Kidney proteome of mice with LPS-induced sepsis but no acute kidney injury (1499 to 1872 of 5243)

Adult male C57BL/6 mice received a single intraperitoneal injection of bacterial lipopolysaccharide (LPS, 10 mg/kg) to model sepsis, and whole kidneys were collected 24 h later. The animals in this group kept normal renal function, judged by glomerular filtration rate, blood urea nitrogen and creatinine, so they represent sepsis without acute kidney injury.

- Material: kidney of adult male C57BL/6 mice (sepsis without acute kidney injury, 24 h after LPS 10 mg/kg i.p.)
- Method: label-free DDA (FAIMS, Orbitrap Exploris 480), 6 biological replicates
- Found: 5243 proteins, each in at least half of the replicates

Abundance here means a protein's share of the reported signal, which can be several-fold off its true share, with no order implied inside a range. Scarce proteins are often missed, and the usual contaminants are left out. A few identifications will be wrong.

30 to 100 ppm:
- Aarsd1
- Abcc4
- Acaca
- Ace2
- Acin1
- Acmsd
- Acot4
- Acot8
- Acsf2
- Acss3
- Actbl2
- Actr3b
- Adck5
- Adrm1
- Afdn
- Agk
- Ahcyl1
- Ahsa1
- Ahsg
- Aimp2
- Ak1
- Akr1b8
- Amn
- Ankfy1
- Anxa1
- Ap2a1
- Ap2s1
- Api5
- App
- Arf4
- Arfgap3
- Arl6ip1
- Arpc5l
- Arsb
- Atic
- Atp13a1
- Bola1
- Bpgm
- Btf3l4
- Bysl
- C5
- Ca4
- Calml4
- Camk2d
- Capza1
- Cbx3
- Ccdc22
- Ccdc51
- Ccdc90b
- Ccdc93
- Cd82
- Cd9
- Cdc5l
- Cenpv
- Cfl2
- Chchd4
- Chordc1
- Chp1
- Chpt1
- Clic5
- Clmn
- Clpb
- Clpp
- Clu
- Cnbp
- Cnn2
- Col4a2
- Cope
- Cops2
- Coro7
- Crip2
- Crocc
- Csnk2a1
- Cul1
- Cul2
- Cul3
- Cul4b
- Cyp2d26
- Cyp4a10
- Cyp7b1
- Dag1
- Dap3
- Ddc
- Ddx19a
- Ddx21
- Ddx6
- Decr2
- Dhfr
- Dhrs11
- Dhtkd1
- Dhx30
- Dnajb11
- Dnajc11
- Drg1
- Dst
- Echdc1
- Eefsec
- Eif3d
- Eif4a2
- Eif4a3
- Eif4g3
- Eif5b
- Eloc
- Emilin1
- Entpd2
- Ergic1
- Esyt1
- Exoc2
- F2
- Faah
- Fam98b
- Fdx1
- Fkbp15
- Foxred1
- Fubp1
- Fxr1
- G3bp2
- Galk2
- Gbe1
- Get3
- Glod5
- Glrx3
- Gmds
- Gmps
- Gna11
- Gnai3
- Golga4
- Gpm6a
- H2-K1
- H2az2
- Hacl1
- Hdac6
- Hgs
- Hmgn5
- Hook3
- Hpcal1
- Hprt1
- Hscb
- Hsd11b1
- Hsd3b3
- Hspa12a
- Hspb1
- Htt
- Ifit3
- Igf2r
- Igfbp7
- Ighm
- Iigp1
- Ilf3
- Impa1
- Impdh2
- Inpp5b
- Iscu
- Isoc1
- Isyna1
- Itgav
- Itpa
- Kyat1
- Lama3
- Lars1
- Lars2
- Lgals3
- Lims1
- Lmcd1
- Lrp1
- Lrrc59
- Lsm7
- Luc7l2
- Lum
- Lyrm4
- Macrod1
- Map4
- Mat2b
- Mbl1
- Mcee
- Metap2
- Mia3
- Mmaa
- Mov10
- Mprip
- Mrpl3
- Mrps27
- Mrps9
- Msrb2
- Mt-Cyb
- Mtnd1
- Mtnd5
- Mtpn
- Myef2
- Myg1
- Myl9
- Naa25
- Naga
- Nap1l4
- Naprt
- Ncln
- Ndrg2
- Ndufb1
- Ndufv3
- Nedd4
- Neu1
- Nipsnap3b
- Nlrx1
- Nme3
- Npc2
- Nptn
- Nqo2
- Nt5c2
- Nudt4
- Nudt6
- Nup93
- Ociad1
- Ogt
- Osbp
- Osbpl9
- Oxnad1
- P03987 Ig gamma-3 chain C region
- Pafah1b2
- Pak2
- Palld
- Parn
- Pcbd2
- Pck2
- Pcyt2
- Pdcd6
- Pdk3
- Pdxdc1
- Pfdn6
- Pgm2
- Pgp
- Phldb2
- Pitpna
- Pitpnb
- Pklr
- Plekha6
- Pnn
- Pnpo
- Podxl
- Poldip2
- Ppcs
- Ppl
- Ppm1f
- Ppp1r12a
- Ppp1r7
- Ppp5c
- Prcp
- Prrc2a
- Psmb1
- Psmb3
- Psmb4
- Psmd14
- Psmd5
- Ptcd3
- Ptges3
- Ptpa
- Ptpn3
- Puf60
- Purb
- Pxmp2
- Pygm
- Rab35
- Rab6a
- Rab8a
- Rab8b
- Rai14
- Rangap1
- Rap1b
- Rars2
- Rbm47
- Rcc1
- Rdh14
- Retsat
- Rit1
- Rmdn3
- Rnf13
- Rpia
- Rpl18a
- Rpl3
- Rpl31
- Rpl32
- Rps11
- Rps15
- Rps17
- Rps28
- Rps5
- Rps6ka3
- Rps9
- Rtn4
- Rtn4ip1
- RTRAF
- Rufy1
- Ruvbl1
- Ruvbl2
- S100a6
- Safb
- Sart3
- Sbds
- Scarb2
- Scrib
- Sdr39u1
- Sec23b
- Sec61b
- Septin2
- Serhl
- Serpina1b
- Serpinf2
- Set
- Sf3a3
- Sgpl1
- Sh3bgrl3
- Slc13a3
- Slc16a7
- Slc25a16
- Slc5a12
- Smarca5
- Smpd2
- Smu1
- Snap29
- Snrpa
- Snrpd3
- Snupn
- Snx4
- Snx9
- Sorbs1
- Srsf7
- Ssbp1
- Ssr4
- Stk24
- Stmn1
- Stxbp3
- Stxbp5
- Sumo2
- Surf1
- Taco1
- Tasor
- Tbca
- Thoc7
- Thop1
- Timm8a1
- Timm8b
- Tm9sf2
- Tm9sf3
- Tmed2
- Tmem205
- Tmem30a
- Tmigd1
- Tmpo
- Tmx2
- Tnfaip8
- Tnks1bp1
- Tns2
- Tomm20
- Tor1aip1
- Tra2b
- Treh
- Trip10
- Trnt1
- Tspan8
- Txnrd2
- Uba2
- Ube2d3
- Ube2k
- Ube2m
- Ugt2b17
- Usp10
- Usp8
- Vat1
- Vnn1
- Yars2
- Ybx1
- Yes1
- Ykt6
- Zmpste24
- Zyx